# MLC1 Myosin light chain 1 in Saccharomyces cerevisiae

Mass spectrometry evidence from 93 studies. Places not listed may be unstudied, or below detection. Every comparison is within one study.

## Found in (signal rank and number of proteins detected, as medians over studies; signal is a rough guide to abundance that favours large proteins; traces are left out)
- colonies — #110 of 2500 (1 study)
- cultured cells — #450 of 3000 (83 studies, middle half 360 to 720)
- meiotic cells — #600 of 2600 (1 study)

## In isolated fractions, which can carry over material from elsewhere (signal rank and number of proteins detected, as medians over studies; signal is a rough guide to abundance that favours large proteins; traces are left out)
- cultured cells, soluble fraction — #270 of 2700 (2 studies, 200 to 340)
- cultured cells, 24,000 g pellet — #360 of 3400 (1 study)
- cultured cells, 1,000 g pellet — #400 of 3900 (1 study)
- cultured cells, vacuoles — #300 of 2100 (1 study)
- cultured cells, 78,000 g pellet — #350 of 2800 (1 study)
- cultured cells, 12,000 g pellet — #410 of 3600 (1 study)
- cultured cells, nucleus — #410 of 3300 (1 study)
- cultured cells, 3,000 g pellet — #490 of 3900 (1 study)
- cultured cells, cytosol — #440 of 2600 (1 study)
- cultured cells, chromatin — #570 of 4300 (2 studies, 300 to 840)
- cultured cells, 6,000 g pellet — #550 of 4000 (1 study)
- cultured cells, insoluble fraction — #420 of 1700 (2 studies, 140 to 700)
- cultured cells, mitochondria — #670 of 3500 (2 studies, 560 to 780)

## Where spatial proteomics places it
- actin-associated (UniProt gives bud neck and bud tip) — yeast cells
- actin cytoskeleton (UniProt gives bud neck and bud tip) — yeast cells

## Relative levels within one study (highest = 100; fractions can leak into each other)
- fractions of cultured cells: whole 100, crude membranes 37, carbonate-washed membranes 11, ER membranes, Rtn1 immunoisolation 4
- fractions of cultured cells: 30 kDa filter retentate 100, 50 kDa filter retentate 41, 100 kDa filter retentate 38

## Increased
- Saccharomyces cerevisiae chemostat cultures at dilution rate 0.2 per hour | nitrogen limitation (C/N 30) vs carbon limitation | 1.6x (n=2)
- Saccharomyces cerevisiae chemostat cultures at dilution rate 0.2 per hour | nitrogen limitation (C/N 115) vs carbon limitation | 2.8x (n=2)
- Saccharomyces cerevisiae cells | 42 °C for 60 min vs 25 °C, Hsf1-depleted Msn2/4-deleted cells | 1.5x (n=3)
- Saccharomyces cerevisiae cells | Hsf1 depletion with Msn2/Msn4 deletion vs wild type, at 42 °C for 60 min | 1.7x (n=3)
- Saccharomyces cerevisiae anchor-away strain cells | Hsf1 depletion with Msn2/Msn4 deletion vs control strain, at 42 °C for 30 min | 1.9x (n=3)
- Saccharomyces cerevisiae cells | PAN3 deletion vs wild type | 1.6x (n=4)
- clarified lysate of Saccharomyces cerevisiae BY4742 cells from log-phase culture | desiccated and rehydrated soluble fraction vs total lysate | 1.9x (n=3)
- haploid Saccharomyces cerevisiae cells grown in SCD medium | prior heat shock vs no heat shock, 1 h glucose starvation | 1.9x (n=4)

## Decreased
- chromatin fraction of alpha-factor G1-arrested Saccharomyces cerevisiae cells | Zeocin vs untreated, in wild-type cells | 1.8x (n=3)
- Saccharomyces cerevisiae W303-derived yeast cells | atg13 deletion vs wild type, both under nitrogen starvation | 1.6x (n=3)
- Saccharomyces cerevisiae W303-derived yeast cells | atg13 pho81 double deletion vs wild type, both under nitrogen starvation | 1.6x (n=3)

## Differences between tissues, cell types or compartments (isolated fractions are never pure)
- Saccharomyces cerevisiae cells expressing Elo3 bait grown in SCD complete medium | Elo3-isolated ER membranes vs whole cell lysate | 4.2x lower (n=3)
- Saccharomyces cerevisiae cells expressing Rtn1 bait grown in SCD complete medium | Rtn1-isolated ER membranes vs whole cell lysate | 4x lower (n=3)

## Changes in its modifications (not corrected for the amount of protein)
- S57 phosphorylation (P53141): Saccharomyces cerevisiae BY4741 cells | starvation vs exponential growth | 12x higher (n=2)